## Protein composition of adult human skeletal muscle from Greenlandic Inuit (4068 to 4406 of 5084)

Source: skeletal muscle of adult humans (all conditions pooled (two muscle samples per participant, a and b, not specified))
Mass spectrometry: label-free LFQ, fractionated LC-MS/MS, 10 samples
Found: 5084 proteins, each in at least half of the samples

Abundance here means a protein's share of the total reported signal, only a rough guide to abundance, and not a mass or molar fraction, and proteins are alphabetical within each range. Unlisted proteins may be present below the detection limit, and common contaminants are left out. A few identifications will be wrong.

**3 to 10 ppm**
AACS (Acetoacetyl-CoA synthetase); ABCA5 (Cholesterol transporter ABCA5); ABCA8 (ABC-type organic anion transporter ABCA8); ABCD3 (ATP-binding cassette sub-family D member 3); ACAT2 (Acetyl-CoA acetyltransferase, cytosolic); ADD2 (Beta-adducin); ADD3 (Gamma-adducin); AEBP1 (Adipocyte enhancer-binding protein 1); AFAP1L1 (Actin filament-associated protein 1-like 1); AFM (Afamin); AGBL1 (Cytosolic carboxypeptidase 4); AKR1C3 (Aldo-keto reductase family 1 member C3); AKT1 (RAC-alpha serine/threonine-protein kinase); ALKBH4 (Alpha-ketoglutarate-dependent dioxygenase alkB homolog 4); ALS2 (Alsin); AMOTL1 (Angiomotin-like protein 1); AP3B1 (AP-3 complex subunit beta-1); ARFGAP1 (ADP-ribosylation factor GTPase-activating protein 1); ARHGEF2 (Rho guanine nucleotide exchange factor 2); ARHGEF6 (Rho guanine nucleotide exchange factor 6); ARIH2 (E3 ubiquitin-protein ligase ARIH2); ASAP2 (Arf-GAP with SH3 domain, ANK repeat and PH domain-containing protein 2); ATG4B (Cysteine protease ATG4B); ATXN10 (Ataxin-10); BAG5 (BAG family molecular chaperone regulator 5).
BASP1 (Brain acid soluble protein 1); BCCIP (BRCA2 and CDKN1A-interacting protein); BRCC3 (Lys-63-specific deubiquitinase BRCC36); BTD (Biotinidase); C17orf58 (UPF0450 protein C17orf58); C8orf82 (UPF0598 protein C8orf82); CA14 (Carbonic anhydrase 14); CACNA1C (Voltage-dependent L-type calcium channel subunit alpha-1C); CACNG6 (Voltage-dependent calcium channel gamma-6 subunit); CALCOCO1 (Calcium-binding and coiled-coil domain-containing protein 1); CALHM2 (Calcium homeostasis modulator protein 2); CASTOR2 (Cytosolic arginine sensor for mTORC1 subunit 2); CC2D1B (Coiled-coil and C2 domain-containing protein 1B); CCDC25 (Coiled-coil domain-containing protein 25); CCDC43 (Coiled-coil domain-containing protein 43); CCNDBP1 (Cyclin-D1-binding protein 1); CCNL2 (Cyclin-L2); CCZ1/CCZ1B (Vacuolar fusion protein CCZ1 homolog); CDH6 (Cadherin-6); CEMIP2 (Cell surface hyaluronidase CEMIP2); CHAMP1 (Chromosome alignment-maintaining phosphoprotein 1); CHCHD4 (Mitochondrial intermembrane space import and assembly protein 40); CHLSN (Protein cholesin); CHMP1A (Charged multivesicular body protein 1a); CHORDC1 (Cysteine and histidine-rich domain-containing protein 1).
CIAPIN1 (Anamorsin); CLCC1 (Chloride channel CLIC-like protein 1); CLIC6 (Chloride intracellular channel protein 6); CLN5 (Bis(monoacylglycero)phosphate synthase CLN5); CLTB (Clathrin light chain B); CNST (Consortin); COA1 (Cytochrome c oxidase assembly factor 1 homolog); COCH (Cochlin); COPZ2 (Coatomer subunit zeta-2); CORO7 (Coronin-7); CPT1A (Carnitine O-palmitoyltransferase 1, liver isoform); CRELD1 (Protein disulfide isomerase CRELD1); CRK (Adapter molecule crk); CTSC (Dipeptidyl peptidase 1); CTSF (Cathepsin F); DAAM1 (Disheveled-associated activator of morphogenesis 1); DAZAP1 (DAZ-associated protein 1); DCTN3 (Dynactin subunit 3); DDX27 (Probable ATP-dependent RNA helicase DDX27); DDX42 (ATP-dependent RNA helicase DDX42); DGAT1 (Diacylglycerol O-acyltransferase 1); DHCR7 (7-dehydrocholesterol reductase); DIP2A (Disco-interacting protein 2 homolog A); DKC1 (H/ACA ribonucleoprotein complex subunit DKC1); DNAH11 (Dynein axonemal heavy chain 11).
EEF1E1 (Eukaryotic translation elongation factor 1 epsilon-1); EEPD1 (Endonuclease/exonuclease/phosphatase family domain-containing protein 1); EFEMP1 (EGF-containing fibulin-like extracellular matrix protein 1); EFR3A (Protein EFR3 homolog A); EGFR (Epidermal growth factor receptor); EIF2AK4 (eIF-2-alpha kinase GCN2); EIF4E3 (Eukaryotic translation initiation factor 4E type 3); ELAC2 (Zinc phosphodiesterase ELAC protein 2); ELMO1 (Engulfment and cell motility protein 1); ELP3 (Elongator complex protein 3); EML3 (Echinoderm microtubule-associated protein-like 3); EPM2AIP1 (EPM2A-interacting protein 1); EXOC7 (Exocyst complex component 7); EXOG (Nuclease EXOG, mitochondrial); F11R (Junctional adhesion molecule A); FAF2 (FAS-associated factor 2); FAM114A1 (Protein NOXP20); FAM120B (Constitutive coactivator of peroxisome proliferator-activated receptor gamma); FAM185A (Protein FAM185A); FAM234A (Protein FAM234A); FAT3 (Protocadherin Fat 3); FBXL17 (F-box/LRR-repeat protein 17); FBXO3 (F-box only protein 3); FBXO7 (F-box only protein 7); FDX1 (Adrenodoxin, mitochondrial).
FEM1A (Protein fem-1 homolog A); FEZF2 (Fez family zinc finger protein 2); FGD5 (FYVE, RhoGEF and PH domain-containing protein 5); FGGY (FGGY carbohydrate kinase domain-containing protein); FHIP2A (FHF complex subunit HOOK interacting protein 2A); FHIP2B (FHF complex subunit HOOK-interacting protein 2B); FKBP8 (Peptidyl-prolyl cis-trans isomerase FKBP8); FNBP1 (Formin-binding protein 1); FSD1L (FSD1-like protein); FTSJ3 (pre-rRNA 2'-O-ribose RNA methyltransferase FTSJ3); GCAT (2-amino-3-ketobutyrate coenzyme A ligase, mitochondrial); GGA3 (ADP-ribosylation factor-binding protein GGA3); GKAP1 (G kinase-anchoring protein 1); GNAO1 (Guanine nucleotide-binding protein G(o) subunit alpha); GUCY1A1 (Guanylate cyclase soluble subunit alpha-1); HCCS (Holocytochrome c-type synthase); HDGFL2 (Hepatoma-derived growth factor-related protein 2); HDGFL3 (Hepatoma-derived growth factor-related protein 3); HEATR3 (HEAT repeat-containing protein 3); HECTD3 (E3 ubiquitin-protein ligase HECTD3); HEG1 (Protein HEG homolog 1); HIF1AN (Hypoxia-inducible factor 1-alpha inhibitor); HLA-DPA1 (HLA class II histocompatibility antigen, DP alpha 1 chain); HLCS (Biotin--protein ligase); HMOX2 (Heme oxygenase 2).
HNRNPF (Heterogeneous nuclear ribonucleoprotein F); HPCAL1 (Hippocalcin-like protein 1); HSPA4L (Heat shock 70 kDa protein 4L); IBTK (Inhibitor of Bruton tyrosine kinase); IGBP1 (Immunoglobulin-binding protein 1); IGHV3-43D/IGHV3-9 (Immunoglobulin heavy variable 3-43D); IGKV1-5 (Immunoglobulin kappa variable 1-5); IGKV1-8/IGKV1-9 (Immunoglobulin kappa variable 1-8); IL18 (Interleukin-18); IPO4 (Importin-4); IRF2BP2 (Interferon regulatory factor 2-binding protein 2); IRS2 (Insulin receptor substrate 2); IRS4 (Insulin receptor substrate 4); ISYNA1 (Inositol-3-phosphate synthase 1); ITM2B (Integral membrane protein 2B); KATNAL1 (Katanin p60 ATPase-containing subunit A-like 1); KLHL30 (Kelch-like protein 30); KLHL34 (Kelch-like protein 34); KLKB1 (Plasma kallikrein); KSR1 (Kinase suppressor of Ras 1); LCP1 (Plastin-2); LGALS3BP (Galectin-3-binding protein); LIMA1 (LIM domain and actin-binding protein 1); LMAN2L (VIP36-like protein); LRG1 (Leucine-rich alpha-2-glycoprotein).
LRRC8C (Volume-regulated anion channel subunit LRRC8C); LSM14B (Protein LSM14 homolog B); MATN2 (Matrilin-2); MCRS1 (Microspherule protein 1); ME3 (NADP-dependent malic enzyme, mitochondrial); METAP1 (Methionine aminopeptidase 1); METTL17 (Ribosome assembly protein METTL17, mitochondrial); MFGE8 (Lactadherin); MFN1 (Mitofusin-1); MICU1 (Calcium uptake protein 1, mitochondrial); MIPEP (Mitochondrial intermediate peptidase); MKNK1 (MAP kinase-interacting serine/threonine-protein kinase 1); MMGT1 (ER membrane protein complex subunit 5); MMP14 (Matrix metalloproteinase-14); MOB1B/MOB1A (MOB kinase activator 1B); MRC2 (C-type mannose receptor 2); MRE11 (Double-strand break repair protein MRE11); MRPL15 (Large ribosomal subunit protein uL15m); MRPL48 (Large ribosomal subunit protein mL48); MRPS10 (Small ribosomal subunit protein uS10m); MRPS12 (Small ribosomal subunit protein uS12m); MRPS16 (Small ribosomal subunit protein bS16m); MRPS18B (Small ribosomal subunit protein mS40); MRPS26 (Small ribosomal subunit protein mS26); MRPS28 (Small ribosomal subunit protein bS1m).
MTA1 (Metastasis-associated protein MTA1); MTHFD2L (Bifunctional methylenetetrahydrofolate dehydrogenase/cyclohydrolase 2, mitochondrial); MTMR2 (Phosphatidylinositol-3,5-bisphosphate 3-phosphatase MTMR2); NARS2 (Asparaginyl-tRNA synthetase); NDRG1 (Protein NDRG1); NDUFAF5 (Arginine-hydroxylase NDUFAF5, mitochondrial); NECAP2 (Adaptin ear-binding coat-associated protein 2); NELFB (Negative elongation factor B); NENF (Neudesin); NEU3 (Sialidase-3); NFIB (Nuclear factor 1 B-type); NFIX (Nuclear factor 1 X-type); NHLRC1 (E3 ubiquitin-protein ligase NHLRC1); NOP9 (Nucleolar protein 9); NOSIP (Nitric oxide synthase-interacting protein); NPC1 (NPC intracellular cholesterol transporter 1); NPC2 (NPC intracellular cholesterol transporter 2); NRP1 (Neuropilin-1); NT5DC3 (5'-nucleotidase domain-containing protein 3); NUBPL (Iron-sulfur cluster transfer protein NUBPL); NXF1 (Nuclear RNA export factor 1); OSBPL11 (Oxysterol-binding protein-related protein 11); OSTF1 (Osteoclast-stimulating factor 1); OXR1 (Oxidation resistance protein 1); PARL (Presenilin-associated rhomboid-like protein, mitochondrial).
PCDH1 (Protocadherin-1); PCTP (Phosphatidylcholine transfer protein); PDGFRB (Platelet-derived growth factor receptor beta); PEX5 (Peroxisomal targeting signal 1 receptor); PHIP (PH-interacting protein); PI4K2A (Phosphatidylinositol 4-kinase type 2-alpha); PIGK (GPI-anchor transamidase); PITPNB (Phosphatidylinositol transfer protein beta isoform); PKIA (cAMP-dependent protein kinase inhibitor alpha); PLCH2 (1-phosphatidylinositol 4,5-bisphosphate phosphodiesterase eta-2); PLXDC2 (Plexin domain-containing protein 2); PLXNA1 (Plexin-A1); PML (Protein PML); PNN (Pinin); PNPLA8 (Calcium-independent phospholipase A2-gamma); POLR2H (DNA-directed RNA polymerases I, II, and III subunit RPABC3); PPAT (Amidophosphoribosyltransferase); PPCS (Phosphopantothenate--cysteine ligase); PPM1G (Protein phosphatase 1G); PPP2R5C (Serine/threonine-protein phosphatase 2A 56 kDa regulatory subunit gamma isoform); PPP6R2 (Serine/threonine-protein phosphatase 6 regulatory subunit 2); PRKAR1B (cAMP-dependent protein kinase type I-beta regulatory subunit); PRMT9 (Protein arginine N-methyltransferase 9); PRPF38B (Pre-mRNA-splicing factor 38B); PRRC1 (Protein PRRC1).
PSAT1 (Phosphoserine aminotransferase); PSME4 (Proteasome activator complex subunit 4); PTEN (Phosphatidylinositol 3,4,5-trisphosphate 3-phosphatase and dual-specificity protein phosphatase PTEN); QRICH1 (Transcriptional regulator QRICH1); RAB40C (Ras-related protein Rab-40C); RCAN1 (Calcipressin-1); RDH5 (Retinol dehydrogenase 5); RETREG3 (Reticulophagy regulator 3); RETSAT (All-trans-retinol 13,14-reductase); RHAG (Ammonium transporter Rh type A); RHCE/RHD (Blood group Rh(CE) polypeptide); RNF14 (E3 ubiquitin-protein ligase RNF14); SAFB2 (Scaffold attachment factor B2); SCAMP1 (Secretory carrier-associated membrane protein 1); SCART1 (Scavenger receptor cysteine-rich domain-containing protein SCART1); SEC61A1 (Protein transport protein Sec61 subunit alpha isoform 1); SEMA6A (Semaphorin-6A); SERPINA7 (Thyroxine-binding globulin); SF3B2 (Splicing factor 3B subunit 2); SFXN3 (Sideroflexin-3); SH3BGRL (Adapter SH3BGRL); SIRPA (Tyrosine-protein phosphatase non-receptor type substrate 1); SLC27A3 (Long-chain fatty acid transport protein 3); SLC27A4 (Long-chain fatty acid transport protein 4); SLC29A1 (Equilibrative nucleoside transporter 1).
SLC2A5 (Solute carrier family 2, facilitated glucose transporter member 5); SLC4A7 (Sodium bicarbonate cotransporter 3); SLC7A8 (Large neutral amino acids transporter small subunit 2); SMG5 (Nonsense-mediated mRNA decay factor SMG5); SMYD3 (Histone-lysine N-methyltransferase SMYD3); SNRPD2 (Small nuclear ribonucleoprotein Sm D2); SNW1 (SNW domain-containing protein 1); SNX1 (Sorting nexin-1); SNX12 (Sorting nexin-12); SNX5 (Sorting nexin-5); SPARCL1 (SPARC-like protein 1); SREK1 (Splicing regulatory glutamine/lysine-rich protein 1); STAM2 (Signal transducing adapter molecule 2); STK24 (Serine/threonine-protein kinase 24); STX7 (Syntaxin-7); SYNJ1 (Synaptojanin-1); TAMM41 (Phosphatidate cytidylyltransferase, mitochondrial); TANC2 (Protein TANC2); TAP2 (Antigen peptide transporter 2); TBC1D9B (TBC1 domain family member 9B); TBCE (Tubulin-specific chaperone E); TBL1XR1 (F-box-like/WD repeat-containing protein TBL1XR1); TEX264 (Testis-expressed protein 264); TGFB1I1 (Transforming growth factor beta-1-induced transcript 1 protein); THNSL1 (Threonine synthase-like 1).
THOC3 (THO complex subunit 3); TM9SF2 (Transmembrane 9 superfamily member 2); TMBIM1 (Protein lifeguard 3); TMEM201 (Transmembrane protein 201); TOPAZ1 (Protein TOPAZ1); TOR1AIP2 (Torsin-1A-interacting protein 2); TRAPPC11 (Trafficking protein particle complex subunit 11); TRIM47 (E3 ubiquitin-protein ligase TRIM47); TRIM55 (Tripartite motif-containing protein 55); TSC22D4 (TSC22 domain family protein 4); TSSC4 (U5 small nuclear ribonucleoprotein TSSC4); TTC7B (Tetratricopeptide repeat protein 7B); TUBB6 (Tubulin beta-6 chain); TXNIP (Thioredoxin-interacting protein); UACA (Uveal autoantigen with coiled-coil domains and ankyrin repeats); UBE2E3/UBE2E2 (Ubiquitin-conjugating enzyme E2 E3); UMPS (Uridine 5'-monophosphate synthase); USP11 (Ubiquitin carboxyl-terminal hydrolase 11); USP32 (Ubiquitin carboxyl-terminal hydrolase 32); VIPAS39 (Spermatogenesis-defective protein 39 homolog); VMA21 (Vacuolar ATPase assembly integral membrane protein VMA21); VPS13B (Intermembrane lipid transfer protein VPS13B); VPS33B (Vacuolar protein sorting-associated protein 33B); VPS39 (Vam6/Vps39-like protein); WASL (Actin nucleation-promoting factor WASL).
WBP11 (WW domain-binding protein 11); WDFY1 (WD repeat and FYVE domain-containing protein 1); WDR37 (WD repeat-containing protein 37); WDTC1 (WD and tetratricopeptide repeats protein 1); XPO4 (Exportin-4); XRCC1 (DNA repair protein XRCC1); YOD1 (Ubiquitin thioesterase OTU1); ZC3HC1 (Zinc finger C3HC-type protein 1); ZNF207 (BUB3-interacting and GLEBS motif-containing protein ZNF207); ZNFX1 (NFX1-type zinc finger-containing protein 1).

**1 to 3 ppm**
AP3S1 (AP-3 complex subunit sigma-1); B4GALT5 (Beta-1,4-galactosyltransferase 5); BCL2 (Apoptosis regulator Bcl-2); BPNT2 (Golgi-resident adenosine 3',5'-bisphosphate 3'-phosphatase); CCDC80 (Coiled-coil domain-containing protein 80); CCPG1 (Cell cycle progression protein 1); CTNNAL1 (Alpha-catulin); DDAH2 (Putative hydrolase DDAH2); GFUS (GDP-L-fucose synthase); GIGYF2 (GRB10-interacting GYF protein 2); LRRC57 (Leucine-rich repeat-containing protein 57); LSM14A (Protein LSM14 homolog A).
MCM5 (DNA replication licensing factor MCM5); METTL13 (eEF1A lysine and N-terminal methyltransferase); MMAB (Corrinoid adenosyltransferase MMAB); NEFL (Neurofilament light polypeptide); PHYHD1 (Phytanoyl-CoA dioxygenase domain-containing protein 1); PLEKHF2 (Pleckstrin homology domain-containing family F member 2); PON2 (Serum paraoxonase/arylesterase 2); PRKAA1 (5'-AMP-activated protein kinase catalytic subunit alpha-1); RAB22A/RAB31 (Ras-related protein Rab-22A); RARS2 (Probable arginine--tRNA ligase, mitochondrial); RBM42 (RNA-binding protein 42); RILPL1 (RILP-like protein 1).
RRN3 (RNA polymerase I-specific transcription initiation factor RRN3); SEPHS2 (Selenide, water dikinase 2); TCP11L1 (T-complex protein 11-like protein 1); USE1 (Vesicle transport protein USE1); ZNF292 (Zinc finger protein 292).